## Sulfolactic acid

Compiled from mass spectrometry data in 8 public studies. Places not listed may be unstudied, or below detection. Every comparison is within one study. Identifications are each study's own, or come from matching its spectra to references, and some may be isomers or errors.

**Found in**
  larva (Danio rerio) | 1 study
  HOG cells (Homo sapiens) | 1 study
  glioma stem cells (Homo sapiens) | 1 study
  cultured cells (Navicula perminuta) | 1 study
  cultured cells (Nitzschia lecointei) | 1 study
  marine plankton (microbial community) | 1 study
  open ocean surface seawater (microbial community) | 1 study
  sea ice (microbial community) | 1 study
  oceanic water column (microbial community) | 1 study